Title: WD repeat-containing protein 41 (WDR41), Homo sapiens

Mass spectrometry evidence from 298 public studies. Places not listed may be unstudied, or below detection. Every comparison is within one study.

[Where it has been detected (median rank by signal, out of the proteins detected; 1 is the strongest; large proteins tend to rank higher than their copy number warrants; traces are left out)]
  A375R cells	#580 of 5600 (1 study)
  iPSC-derived dopaminergic neurons	#940 of 8800 (1 study)
  germinal vesicle oocytes	#1600 of 6000 (1 study)
  granulosa cells	#1700 of 5700 (1 study)
  NALM-6 cells	#2500 of 8100 (1 study)
  cultured breast cell line	#2300 of 6900 (1 study)
  mesangial cells	#2300 of 6800 (1 study)
  HUVEC-CS cells	#2300 of 5900 (1 study)
  iPSC-derived neural cells	#2700 of 8300 (1 study)
  prefrontal cortex	#3000 of 8500 (1 study)
  Flp-In 293 cells	#2800 of 7700 (1 study)
  2-cell embryo	#2500 of 6100 (1 study)
  iPSC-derived neurons	#2800 of 7400 (4 studies, 2400 to 5200)
  perirhinal cortex	#2400 of 4900 (1 study)
  iPSC-derived neuronal cells	#3100 of 7600 (1 study)
  Ramos cells	#3000 of 6700 (2 studies, 2400 to 3600)
  Flp-In T-REx 293 cells	#3400 of 8300 (1 study)
  T-REx-293 cells	#3200 of 7100 (2 studies, 2700 to 3600)
  HMy2.C1R cells	#3300 of 7700 (1 study)
  hippocampal graft (Homo sapiens with Mus musculus)	#3300 of 7600 (1 study)
  temporal cortex	#2700 of 4800 (2 studies, 2600 to 2700)
  hESC-derived organoids	#3300 of 7200 (1 study)
  telencephalic organoids	#3000 of 5900 (1 study)
  BT-549 cells	#3400 of 7500 (1 study)
  HCT-15 cells	#2900 of 5400 (1 study)
  HEK293T cells	#3300 of 7100 (21 studies, middle half 2900 to 3800)
  kidney tubular epithelial cells	#3800 of 9200 (1 study)
  iPSC-derived cortical neurons	#2900 of 5500 (2 studies, 1600 to 4200)
  KCNR cells	#3700 of 8700 (1 study)
  meibomian gland carcinoma cells	#2400 of 3800 (1 study)
  SUM159PT cells	#3100 of 6000 (2 studies)
  SNU-C5 cells (Homo sapiens with Escherichia coli)	#3800 of 9100 (1 study)
  SNU-C5 cells	#3600 of 8000 (1 study)
  AML cells	#3000 of 5700 (3 studies, 2900 to 3300)
  A549 cells (Homo sapiens with Simian adenovirus Y25 with Severe acute respiratory syndrome coronavirus 2)	#3200 of 6400 (1 study)
  HEK293 cells	#3500 of 7200 (22 studies, middle half 3000 to 3900)
  cortical organoids	#3000 of 5400 (2 studies, 2800 to 3300)
  mesenchymal stem cells	#3300 of 6300 (1 study)
  HEK293 Flp-In cells	#3800 of 8400 (1 study)
  QBI-293 cells	#3500 of 7000 (1 study)
  KM12C cells	#3400 of 6800 (1 study)
  differentiated neural progenitor cells	#3200 of 5900 (1 study)
  glioma stem cells	#3900 of 8500 (2 studies, 2700 to 5100)
  melanoma cells	#3600 of 7400 (1 study)
  A375 cells	#3500 of 7000 (4 studies, 470 to 4800)
  JeKo-1 cells	#3100 of 5500 (1 study)
  K562 cells	#3500 of 7000 (7 studies, 2100 to 4100)
  GAMG cells	#3500 of 6600 (1 study)
  MDA-MB-231 cells	#3500 of 6500 (6 studies, 1600 to 5500)
  AGS cells	#3200 of 5300 (3 studies, 2900 to 5200)
  sperm	#3100 of 5000 (3 studies, 2700 to 4200)
  MCF10A cells	#3700 of 7300 (4 studies, 3000 to 5900)
  MEL202 R625G-DEG cells	#3900 of 7900 (1 study)
  A1847 cells	#2900 of 4400 (1 study)
  KBM-7 cells	#3800 of 7500 (1 study)
  293T cells	#3800 of 7600 (1 study)
  Jurkat cells	#3800 of 7500 (9 studies, middle half 3300 to 4500)
  neural progenitor cells	#3800 of 7300 (3 studies, 2900 to 4000)
  293T cells (Homo sapiens with Severe acute respiratory syndrome coronavirus 2)	#3900 of 7600 (1 study)
  NB1 cells	#4100 of 8300 (2 studies, 3700 to 4400)
  urothelial cells (Homo sapiens with BK polyomavirus)	#3900 of 7500 (1 study)
  urothelial cells	#3900 of 7500 (1 study)
  SK-BR-3 cells	#3300 of 5600 (1 study)
  bone marrow mesenchymal stem cells	#3800 of 7100 (1 study)
  substantia nigra	#3200 of 5200 (1 study)
  MAST109 cells	#4200 of 8700 (1 study)
  osteosarcoma cells	#3800 of 7100 (1 study)
  white matter	#3800 of 6900 (1 study)
  Huh7 cells	#4400 of 9200 (2 studies, 3900 to 4800)
  LM2 cells	#3900 of 7400 (1 study)
  osteoblasts	#3800 of 7100 (1 study)
  A549 cells	#4000 of 7700 (8 studies, middle half 3600 to 5200)
  RKO cells	#3700 of 6600 (2 studies, 2400 to 5000)
  induced neurons	#4000 of 7600 (3 studies, 3200 to 4600)
  HAP1 cells	#3900 of 7100 (9 studies, middle half 3500 to 4300)
  MIA PaCa-2 cells	#4100 of 7800 (2 studies, 3100 to 5100)
  iPSC-derived microglia	#3800 of 6700 (2 studies, 2800 to 4800)
  Ewing sarcoma cells	#4000 of 7300 (1 study)
  MDA-MB-231-LM2 cells	#3500 of 5600 (1 study)
  MFM223 and MDA-MB-231 cells	#4000 of 6900 (1 study)
  HFFF2 cells	#3900 of 6700 (1 study)
  MRC-5 cells (Homo sapiens with Simian adenovirus Y25 with Severe acute respiratory syndrome coronavirus 2)	#3700 of 5900 (1 study)
  THP-1 cells	#3800 of 6200 (6 studies, 2000 to 4400)
  Mast97 cells	#4500 of 8700 (1 study)
  CA1 region of hippocampus	#3500 of 5300 (1 study)
  entorhinal cortex	#3400 of 4800 (1 study)
  D283 Med cells	#4700 of 9600 (1 study)
  A-498 cells	#4200 of 7400 (1 study)
  MV4-11 cells	#4100 of 7000 (4 studies, 3000 to 4400)
  iPSC-derived macrophages	#4600 of 9100 (1 study)
  MRC-5 cells	#3700 of 5900 (1 study)
  MEG-01 cells	#4200 of 7400 (1 study)
  induced pluripotent stem cells	#4300 of 7800 (11 studies, middle half 4300 to 4500)
  embryoid bodies	#4200 of 7200 (1 study)
  Caco-2 cells	#4200 of 7100 (2 studies, 3700 to 4700)
  KM12SM cells	#4000 of 6700 (1 study)
  embryonic stem cells	#4700 of 9000 (3 studies, 4000 to 5000)
  giant cell tumor of bone cells	#4200 of 7000 (1 study)
  A549-ACE2 cells (Homo sapiens with Severe acute respiratory syndrome coronavirus 2)	#3900 of 6300 (1 study)
  A549-ACE2 cells	#4000 of 6300 (1 study)
  foreskin fibroblasts	#4300 of 7200 (1 study)
  iPSC-derived endothelial cells	#4100 of 6700 (1 study)
  esophagus	#3900 of 6000 (1 study)
  COR-L24 cells	#4600 of 8500 (1 study)
  HT-29 cells	#4600 of 8300 (2 studies, 3600 to 5700)
  midbrain organoids	#4000 of 6300 (1 study)
  double-positive cells	#3900 of 5800 (1 study)
  iPSC-derived astrocytes (Homo sapiens with JC polyomavirus)	#4400 of 7600 (1 study)
  LPS141 cells	#4200 of 6600 (1 study)
  monocyte-derived macrophages	#3900 of 5800 (2 studies, 3800 to 4000)
  SW620 cells	#4400 of 7300 (2 studies, 4300 to 4500)
  neurons	#3900 of 5800 (1 study)
  MM.1S cells	#4700 of 8300 (1 study)
  dermal fibroblasts	#4500 of 7500 (2 studies, 3700 to 5200)
  SK-MEL-28 cells	#5400 of 11000 (1 study)
  LS180 cells	#5400 of 11000 (1 study)
  SH-SY5Y cells	#4800 of 8400 (9 studies, middle half 4000 to 5200)
  T47D cells	#3900 of 5600 (1 study)
  HFFF2 cells (Homo sapiens with Human betaherpesvirus 5)	#4300 of 6800 (1 study)
  cerebral organoids	#4500 of 7500 (3 studies, 3600 to 5100)
  colon cancer cells	#4100 of 6100 (1 study)
  H460 cells	#4200 of 6500 (1 study)
  MDA-MB-468 cells	#4700 of 8200 (2 studies, 3800 to 5700)
  U1 cells (Homo sapiens with Human immunodeficiency virus 1)	#4200 of 6400 (1 study)
  BE(2)-C cells	#4500 of 7400 (1 study)
  glioblastoma cells	#4500 of 7200 (3 studies, 2800 to 5700)
  SW480 cells	#4500 of 7400 (4 studies, 3900 to 5900)
  K029A cells	#4300 of 6600 (1 study)
  MelJuSo cells	#4300 of 6700 (1 study)
  OV231 cells	#4500 of 7200 (1 study)
  brain	#4200 of 6300 (1 study)
  MCF7 cells	#4800 of 7900 (6 studies, 3600 to 6100)
  Caco-2 cells (Homo sapiens with Severe acute respiratory syndrome coronavirus 2)	#4600 of 7400 (1 study)
  iPSC-derived cardiomyocytes	#5000 of 8600 (2 studies, 3700 to 6300)
  SaOS-2 cells	#4500 of 7000 (1 study)
  T24 cells	#4800 of 7700 (2 studies, 3700 to 5800)
  cultured cancer cells	#4900 of 8300 (1 study)
  prostate cancer cells	#5300 of 9600 (1 study)
  U937 cells	#4500 of 6800 (2 studies, 4400 to 4500)
  OCI-Ly1 cells	#4800 of 7900 (1 study)
  U2OS cells	#4700 of 7400 (5 studies, 2600 to 5500)
  HMC3 cells	#4900 of 8100 (2 studies, 4200 to 5600)
  placenta barrier model	#4600 of 7000 (1 study)
  Huh7 cells (Homo sapiens with Severe acute respiratory syndrome coronavirus 2)	#4800 of 7600 (1 study)
  HCT116 cells	#4800 of 7600 (10 studies, middle half 4300 to 5000)
  1BR3-hTERT cells	#4700 of 7400 (1 study)
  A549-hACE2 cells (Homo sapiens with Severe acute respiratory syndrome coronavirus 2)	#4500 of 6700 (1 study)
  GSC456 glioblastoma stem cells	#4600 of 7000 (1 study)
  leukemic stem/progenitor cells	#4900 of 7800 (1 study)
  TIG-3 cells	#4500 of 6700 (1 study)
  LNCaP cells	#4600 of 6700 (3 studies, 3800 to 5300)
  OVCAR-3 cells	#5200 of 8700 (2 studies, 4500 to 5900)
  HT-1080 cells	#5200 of 8500 (2 studies, 4800 to 5500)
  A549-hACE2 cells	#4600 of 6700 (1 study)
  TEX cells	#4600 of 6800 (1 study)
  NCI-H929 cells	#5200 of 8500 (1 study)
  T-ALL cells	#4900 of 7500 (1 study)
  renal proximal tubular epithelial cells (Homo sapiens with BK polyomavirus)	#5000 of 7500 (1 study)
  fibroblasts	#4900 of 7300 (1 study)
  fibroblasts (Homo sapiens with Murine respirovirus)	#5000 of 7300 (1 study)
  renal proximal tubular epithelial cells	#5100 of 7500 (1 study)
  lymphoma cell lines	#5600 of 9100 (1 study)
  SW1463 cells	#5400 of 8600 (1 study)
  mobilized peripheral blood CD34+ cells	#5400 of 8300 (1 study)
  mammary xenograft tumor (Homo sapiens with Mus musculus)	#5300 of 8100 (1 study)
  1321N1 cells	#6100 of 11000 (1 study)
  PSN1 cells	#5600 of 8900 (1 study)
  OV81.2 cells	#5000 of 7200 (1 study)
  HepG2 cells	#5400 of 8200 (5 studies, 4100 to 5700)
  cholangiocytes	#5100 of 7500 (1 study)
  DLD-1 cells	#5700 of 9300 (2 studies, 5300 to 6100)
  A2780 cells	#5100 of 7300 (1 study)
  Calu-3 cells (Homo sapiens with Severe acute respiratory syndrome coronavirus 2)	#5200 of 7400 (1 study)
  PC-3 cells	#5700 of 9000 (1 study)
  SU.86.86 cells	#5400 of 7900 (1 study)
  HFFF-TERT fibroblasts (Homo sapiens with Human betaherpesvirus 5)	#5400 of 7800 (1 study)
  OPM-2 cells	#5500 of 8100 (1 study)
  BT-20 cells	#5500 of 8100 (1 study)
  medulloblastoma	#5600 of 8200 (1 study)
  lentoid bodies	#5800 of 8700 (1 study)
  colorectal tumor	#6200 of 10000 (1 study)
  medulloblastoma tumor	#5700 of 8300 (1 study)
  Merkel cell carcinoma xenograft tumor (Homo sapiens with Mus musculus)	#6700 of 11000 (1 study)
  NCI-H660 cells	#6500 of 9500 (1 study)

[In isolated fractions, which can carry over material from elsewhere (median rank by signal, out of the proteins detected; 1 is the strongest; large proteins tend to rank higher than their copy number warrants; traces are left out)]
  HEK293T cells, lysosomes	#580 of 2600 (1 study)
  A549 cells, late endosomes (Homo sapiens with Influenza A virus)	#1500 of 7200 (1 study)

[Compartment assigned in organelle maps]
  cytosol, including cytoskeleton	HCC827 cells, MCF7 cells, NCI-H322 cells, U251 cells
  cytosol	NCI-H2009 cells, SGBS preadipocytes

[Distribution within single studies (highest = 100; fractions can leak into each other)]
  HCC1187 cells 100, HCC70 cells 78, SK-BR-3 cells 76, HCC1569 cells 70, down to HCC1937 cells 49
  BT-20 cells 100, HCC38 cells 70, CAL-51 cells 67, T47D cells 61, down to HCC1143 cells 41
  HCC2157 cells 100, MDA-MB-453 cells 81, SUM185PE cells 76, MDA-MB-468 cells 65, down to HCC1937 cells 47
  COR-L24 cells 100, SU.86.86 cells 46, TT cells 22, KYSE-270 cells 15
  HEK293T cells 100, U2OS cells 58, HCT116 cells 52, RPE1 cells 47
  K562 cells 100, U2OS cells 73, Jurkat cells 60, HEK293 cells 58, down to A549 cells 11
  fractions of neural stem cells: cytosol 100, whole 96, nucleus 38

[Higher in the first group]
  adrenocortical tumour vs normal adrenal tissue [adrenal gland tissue from children]: 1.5-fold (n=32)
  osteogenic induction for 14 days vs growth medium (day 0), mock control cells [human ASC/TERT1 adipose-derived mesenchymal stem cells carrying an empty vector]: 1.7-fold (n=3)
  EBV infection (2 days) vs uninfected [primary B cells isolated from human peripheral blood and cultured]: 1.5-fold (n=3)
  EBV infection (4 days) vs uninfected [primary B cells isolated from human peripheral blood and cultured]: 1.6-fold (n=3)
  EBV infection (14 days) vs uninfected [primary B cells isolated from human peripheral blood and cultured]: 1.7-fold (n=3)
  cortical organoids (BrainPhys medium) vs undifferentiated iPSCs [10-week cortical organoids differentiated from human induced pluripotent stem cells vs human induced pluripotent stem cells (UCLiOO017-A-1 line)]: 2.3-fold (n=3)
  14 days of differentiation (PBS) vs undifferentiated [human neural stem cells differentiated in culture for 14 days vs human neural stem cells in culture]: 1.6-fold (n=3)
  TGFB1 (10 ng/mL, 48 h) vs untreated [human HCCLM3 hepatocellular carcinoma cells]: 1.6-fold (n=3)
  BRG1 knockout after 8 months vs early time point [human HCT116 colorectal cancer cells]: 1.3-fold (n=2)
  MG132 vs DMSO in cysteine-free medium [human HEK293T cells]: 1.6-fold (n=4)
  day 1 vs day 0 of neuronal differentiation [H9 human embryonic stem cells differentiating into induced neurons by NGN2 induction]: 1.7-fold (n=2)
  day 2 vs day 0 of neuronal differentiation [H9 human embryonic stem cells differentiating into induced neurons by NGN2 induction]: 2-fold (n=2)
  day 4 vs day 0 of neuronal differentiation [H9 human embryonic stem cells differentiating into induced neurons by NGN2 induction]: 1.4-fold (n=2)
  day 6 vs day 0 of neuronal differentiation [H9 human embryonic stem cells differentiating into induced neurons by NGN2 induction]: 1.5-fold (n=2); this study has 4 more such comparisons
  day 7 of neuronal induction vs undifferentiated iPSCs [human iPSC-derived cells carrying doxycycline-inducible NGN2, cultured feeder-free]: 1.9-fold (n=3)
  day 14 of neuronal induction vs undifferentiated iPSCs [human iPSC-derived cells carrying doxycycline-inducible NGN2, cultured feeder-free]: 2.2-fold (n=3)
  iPSC 201B7 vs parental dermal fibroblasts [human induced pluripotent stem cells 201B7 vs human dermal fibroblasts HDF1388 in culture]: 1.5-fold (n=3)
  day 14 of neuronal differentiation vs undifferentiated iPSCs [human KOLF2.1J iPSCs differentiated into neurons in culture]: 1.6-fold (n=5)
  day 21 of neuronal differentiation vs undifferentiated iPSCs [human KOLF2.1J iPSCs differentiated into neurons in culture]: 1.8-fold (n=5)
  day 28 of neuronal differentiation vs undifferentiated iPSCs [human KOLF2.1J iPSCs differentiated into neurons in culture]: 2-fold (n=5)
  MYLIP knockdown vs non-targeting control [lysosomes isolated by Lyso-IP from human K562 CRISPRi cells (total lysosomal extract)]: 1.4-fold (n=3)
  imatinib-resistant ImR vs parental K562, both drug-free [human K562 chronic myeloid leukemia cells and their imatinib-resistant derivative ImR]: 1.6-fold (n=4)
  10 nM R1881 vs ethanol vehicle [human LNCaP cells grown in charcoal-stripped serum medium]: 1.6-fold (n=3)
  vemurafenib-resistant vs vemurafenib-sensitive parental cells [human RKO colon carcinoma cells]: 1.9-fold (n=7)
  2% DMSO vs N2B27 medium without DMSO [human naive pluripotent stem cells differentiated in 2D culture toward trophectoderm]: 1.6-fold
  1 nM R1881 for 28 h vs DMSO [human VCaP prostate cancer cells after 2 days in hormone-deprived medium]: 1.6-fold (n=3)

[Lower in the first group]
  22Rv1 prostate cancer cells vs benign RWPE-1 cells, both in MEM [human 22Rv1 prostate cancer cells vs human RWPE-1 benign prostate epithelial cells]: 1.7-fold (n=3)
  dBET6-resistant vs parental [human A1847 ovarian cancer cells]: 1.9-fold (n=4)
  thalidomide-degrader-resistant vs parental [human A1847 ovarian cancer cells]: 1.8-fold (n=4)
  SARS-CoV-2 infection vs mock [primary human brain astrocytes cultured from healthy cortical tissue]: 1.3-fold (n=3)
  120 days of differentiation vs undifferentiated stem cells [human neocortex-derived neuroepithelial stem cell cultures]: 2.7-fold (n=2)
  polychromatophilic stage vs late basophilic stage [FACS-sorted erythroid cells from in vitro differentiation of human CD34+ hematopoietic stem and progenitor cells]: 1.9-fold (n=4)
  indisulam (24 h) vs DMSO [human HCT116 cells]: 2.3-fold (n=6)
  hypoxia (1% O2, 1 week) vs normoxia (21% O2) [human HEK293 wild-type cells]: 1.5-fold (n=3)
  CD44 siRNA knockdown vs control [human Hs578T breast cancer cells]: 1.4-fold (n=3)
  10 µM DUBTAC A1 (48 h) vs DMSO [human Huh7 cells]: 1.5-fold (n=3)
  DMAG-17 (3 days) vs untreated [proliferative early-passage human IMR90 lung fibroblasts]: 3.4-fold (n=3)
  day 7 of differentiation vs day 0 iPSCs [human Ff-I01 iPSCs differentiated into hepatocyte-like cells in 2D culture]: 1.5-fold (n=3)
  day 9 of differentiation vs day 0 iPSCs [human Ff-I01 iPSCs differentiated into hepatocyte-like cells in 2D culture]: 1.4-fold (n=3)
  day 11 of differentiation vs day 0 iPSCs [human Ff-I01 iPSCs differentiated into hepatocyte-like cells in 2D culture]: 1.4-fold (n=3)
  day 13 of differentiation vs day 0 iPSCs [human Ff-I01 iPSCs differentiated into hepatocyte-like cells in 2D culture]: 1.4-fold (n=3)
  basal-out suspension culture vs Matrigel culture, both in differentiation medium for 6 days [human jejunal enteroids derived from adult stem cells]: quantified only in Matrigel enteroids (n=4)
  ATP6V1E1 knockdown vs non-targeting control [lysosomes isolated by Lyso-IP from human K562 CRISPRi cells (total lysosomal extract)]: 1.7-fold (n=3)
  differentiation day 1 (24 h) vs proliferating myoblasts (day -1) [immortalized human KM155C25 skeletal muscle satellite cells]: 1.4-fold (n=3)
  differentiation day 2 (48 h) vs proliferating myoblasts (day -1) [immortalized human KM155C25 skeletal muscle satellite cells]: 1.5-fold (n=3)
  long-term estrogen-deprived (LTED) vs parental, both serum-starved and unstimulated [human MCF7 breast cancer cells]: 1.7-fold (n=3)
  tamoxifen-resistant (TAMR) vs parental, both serum-starved and unstimulated [human MCF7 breast cancer cells]: 1.7-fold (n=3)
  long-term estrogen-deprived (LTED) cells in their own estrogen-free medium vs parental cells in normal medium [human MCF7 breast cancer cells]: 1.9-fold (n=3)
  tamoxifen-resistant (TAMR) cells with 4-hydroxytamoxifen vs parental cells in normal medium [human MCF7 breast cancer cells]: 1.6-fold (n=3)
  long-term estrogen deprivation vs parental regular medium [human MCF7 breast cancer cells]: 2-fold (n=3)
  PC3 prostate cancer cells vs benign RWPE-1 cells, both in MEM [human PC3 prostate cancer cells vs human RWPE-1 benign prostate epithelial cells]: 2-fold (n=3)
  PMA-differentiated M0 macrophages vs undifferentiated THP-1 monocytes [PMA-differentiated human THP-1 macrophages vs human THP-1 cells]: 1.6-fold (n=3)
  temozolomide for 3 days vs untreated [human U251 glioblastoma cells under continuous temozolomide treatment]: 1.8-fold (n=5)
  temozolomide for 6 days vs untreated [human U251 glioblastoma cells under continuous temozolomide treatment]: 4.5-fold (n=5)
  temozolomide for 10 days vs untreated [human U251 glioblastoma cells under continuous temozolomide treatment]: 1.8-fold (n=5)
  reconditioning with whole blood vs decellularized [tissue-engineered human veins]: 1.4-fold (n=15)

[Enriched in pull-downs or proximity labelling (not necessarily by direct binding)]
  GFP-FIP200 pull-down vs GFP alone, complete medium [GFP-Trap pull-downs from doxycycline-induced human Flp-In T-REx 293 cells]: 8.6-fold (n=3)
  GFP-FIP200 pull-down vs GFP alone, EBSS starvation for 2 h [GFP-Trap pull-downs from doxycycline-induced human Flp-In T-REx 293 cells]: 2.2-fold (n=3)
  TurboID-NUDT5 vs TurboID-GFP [streptavidin pull-downs from human HEK293 Flp-In cells expressing doxycycline-induced TurboID-NUDT5, grown with adenosine and biotin vs streptavidin pull-downs from human HEK293 Flp-In cells expressing doxycycline-induced TurboID-GFP, grown with adenosine and biotin]: 2.1-fold (n=3)
  TurboID-TMEM192 vs cytosolic TurboID-NES, both after starvation and replenishment [streptavidin pull-downs of biotinylated proteins from human Flp-In T-REx 293 cells expressing TurboID fusions]: 53-fold (n=3)
  TwinStrep-AMPK alpha1 pull-down vs vector control pull-down [Strep affinity pull-downs from human HEK293T cells]: 6.2-fold (n=3)
  BirA*-LSD1 pull-down vs BirA*-NLS [streptavidin pull-downs from human HEK293T cells transiently expressing BirA* fusion proteins]: quantified only in LSD1 bait (n=3)
  BirA*-PHF21A pull-down vs BirA*-NLS [streptavidin pull-downs from human HEK293T cells transiently expressing BirA* fusion proteins]: quantified only in PHF21A bait (n=3)
  lysosomal APEX2 (LAMP1) vs cytosolic APEX2 (NES) [streptavidin pull-downs of APEX2-biotinylated proteins from human HEK293T cells]: 4.5-fold (n=3)
  late endosome/lysosome APEX2 (LAMTOR1) vs cytosolic APEX2 (NES) [streptavidin pull-downs of APEX2-biotinylated proteins from human HEK293T cells]: 2.3-fold (n=3)
  FLAG-USP19 pull-down vs FLAG-MXRA8 pull-down [anti-FLAG pull-downs from human HEK293T cells]: 2.2-fold (n=4)
  TurboID-TMEM120A vs TurboID-NES [streptavidin pull-downs from ER membrane fractions of human HEK293T cells treated with oleic acid]: 4.5-fold (n=3)
  NS4A BioID vs negative control [BioID proximity-labelled proteins from human T-REx HEK293 cells]: 3.9-fold (n=4)

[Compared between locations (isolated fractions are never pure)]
  late vs early endosomes, infected without amphotericin B [Homo sapiens A549 cells]: 3.1-fold higher (n=3)
  nucleus vs cytosol, resting cells [Homo sapiens CD4+ T cells]: 2.2-fold lower (n=3)
  membrane/organelle fraction vs cytosol, resting cells [Homo sapiens CD4+ T cells]: 1.6-fold lower (n=3)
  nuclear fraction vs cytoplasmic fraction [Homo sapiens HEK293F cells]: 2.4-fold lower (n=4)
  100,000 g pellet vs 10,000 g pellet [extracellular vesicles from conditioned medium of human Jurkat cells]: 1.6-fold higher (n=3)
  nucleus vs whole cell input [human neural stem cells]: 2.6-fold lower (n=4)
  nucleus vs cytosol [human neural stem cells]: 2.6-fold lower (n=4)